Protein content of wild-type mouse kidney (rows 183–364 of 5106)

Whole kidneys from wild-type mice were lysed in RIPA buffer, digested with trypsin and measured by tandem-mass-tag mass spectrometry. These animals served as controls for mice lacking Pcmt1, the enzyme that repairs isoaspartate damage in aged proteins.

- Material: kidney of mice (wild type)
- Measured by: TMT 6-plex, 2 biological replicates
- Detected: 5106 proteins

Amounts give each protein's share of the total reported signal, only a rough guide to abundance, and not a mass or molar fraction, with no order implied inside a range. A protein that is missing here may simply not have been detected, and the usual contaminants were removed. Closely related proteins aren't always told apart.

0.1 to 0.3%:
- Arhgdia
- Cct5
- Cdh16
- Cryz
- Fabp4
- Lonp1
- Miox
- Rpl7
- Uqcrb

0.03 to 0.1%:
- Abat
- Abcd3
- Abhd14b
- Acad10
- Acad8
- Acads
- Acadsb
- Acly
- Acot13
- Acsm1
- Actn4
- Actr3
- Acy1
- Adh1
- Adh5
- Aifm1
- Akr7a2
- Aldh7a1
- Aldh8a1
- Alpl
- Amacr
- Anxa2
- Anxa4
- Ap2a2
- Ap2b1
- Apeh
- Arpc2
- Atp5f1d
- Atp5mg
- Atp6v1b2
- Atp6v1c1
- Bcat2
- Bdh2
- Bpnt1
- Cand1
- Canx
- Cct2
- Cct3
- Cct4
- Cct7
- Ces1d
- Cfl1
- Clta
- Clybl
- Cndp2
- Col14a1
- Copa
- Cox5a
- Cox6b1
- Csad
- Cth
- Cyc1
- Dars1
- Dbi
- Ddah1
- Ddb1
- Ddx1
- Decr1
- Dhrs4
- Dstn
- Eea1
- Eef1g
- Eif3a
- Ephx2
- Eprs1
- Fasn
- Fermt2
- Fmo1
- Gatd3
- Gcdh
- Glyat
- Gm2a
- Gpx1
- Gss
- Gsta3
- Gsta4
- Gstm5
- Hdlbp
- Hgd
- Hnrnpd
- Hnrnpk
- Hnrnpm
- Hspa4
- Hspe1
- Hyou1
- Idh3g
- Itga6
- Keg1
- Letm1
- Lmnb1
- Lrba
- Lrpap1
- Lta4h
- Mccc2
- Me1
- Mme
- Mmut
- Mtarc2
- Nampt
- Ndrg1
- Ndufa10
- Ndufa12
- Ndufa4
- Ndufa6
- Ndufa8
- Ndufa9
- Ndufb9
- Nherf1
- Nipsnap1
- Npepps
- Oat
- Pabpc1
- Paics
- Papss2
- Park7
- Pcbd1
- Pdia4
- Pgd
- Pipox
- Pls1
- Por
- Ppib
- Prdx2
- Prdx6
- Psmc2
- Pter
- Ester hydrolase C11orf54 homolog (Q91V76)
- Qdpr
- Rack1
- Rars1
- Rdx
- Rida
- Rpl13a
- Rpl3
- Rpl4
- Rpl6
- Rpn1
- Rps11
- Rps2
- Rps3a
- Rps9
- Shmt1
- Shmt2
- Slc23a1
- Slc25a10
- Slc25a11
- Slc25a12
- Slc25a13
- Slc25a4
- Slc3a2
- Snd1
- Sod2
- St13
- Stip1
- Suclg1
- Sult1c2
- Susd2
- Tagln2
- Tcp1
- Tf
- Thnsl2
- Tmt1b
- Tpmt
- Trap1
- Tuba4a
- Txn
- Uap1l1
- Uba1
- Ugt1a2
- Vim
- Wdr1
- Xpnpep1
- Xylb